## Uncharacterized protein (PF3D7_1327400), Plasmodium falciparum

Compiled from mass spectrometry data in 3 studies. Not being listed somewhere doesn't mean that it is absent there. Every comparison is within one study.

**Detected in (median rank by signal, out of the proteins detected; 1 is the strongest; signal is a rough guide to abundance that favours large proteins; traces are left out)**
gametocytes  rank 2600 of 4300 (1 study)
cultured cells  rank 2400 of 3500 (1 study)
asexual blood stage (Plasmodium falciparum with Homo sapiens)  rank 4100 of 5900 (1 study)